# Arabidopsis thaliana At2g23120 – Expressed protein [AT2G23120]

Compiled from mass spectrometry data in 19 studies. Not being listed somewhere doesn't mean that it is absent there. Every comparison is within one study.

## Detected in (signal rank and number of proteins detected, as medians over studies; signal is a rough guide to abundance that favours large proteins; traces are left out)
* dry seed [rank 420 of 2800 (1 study)]
* leaf [rank 480 of 2000 (6 studies, 170 to 890)]
* seedling [rank 1200 of 6000 (6 studies, 91 to 4100)]

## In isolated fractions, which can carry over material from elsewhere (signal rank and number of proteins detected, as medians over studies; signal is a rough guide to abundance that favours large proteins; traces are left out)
* leaf, endogenous peptides [rank 6 of 180 (1 study)]
* hypocotyl, cytosol [rank 750 of 2900 (1 study)]

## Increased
* 10 mM KNO3 vs 1 mM KNO3, in anac mutant [roots of 11-day-old Arabidopsis thaliana seedlings]: 430-fold (n=3)
* var1-1 mutant vs wild type, under cold stress at 12 °C [whole Arabidopsis thaliana plants]: 4.1-fold (n=3)
* carbon starvation vs control with carbon, in atg5 knockout [Arabidopsis thaliana plants]: 3.2-fold (n=4)
* carbon starvation vs control with carbon, in atg7 knockout [Arabidopsis thaliana plants]: 1.7-fold (n=4)
* carbon starvation vs control with carbon, in atg8 nine-gene mutant [Arabidopsis thaliana plants]: 3-fold (n=4)

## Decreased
* 48 h white light vs 0 h (etiolated) [whole seedlings of Arabidopsis thaliana Col-0 grown 3 days in the dark]: 3.9-fold (n=3)
* 72 h white light vs 0 h (etiolated) [whole seedlings of Arabidopsis thaliana Col-0 grown 3 days in the dark]: 2.3-fold (n=3)
* 96 h white light vs 0 h (etiolated) [whole seedlings of Arabidopsis thaliana Col-0 grown 3 days in the dark]: 2.6-fold (n=3)
* nitrogen starvation vs control with nitrogen [Arabidopsis thaliana Col-0 plants]: 1.7-fold (n=4)
* nitrogen starvation vs control with nitrogen, in atg5 knockout [Arabidopsis thaliana plants]: 1.6-fold (n=4)

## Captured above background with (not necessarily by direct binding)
* BIN2-YFP-TurboID vs YFP-YFP-TurboID proximity labeling [transgenic Arabidopsis thaliana seedlings expressing TurboID fusions, grown 16 days on 14N or 15N medium]: 4.1-fold (n=2)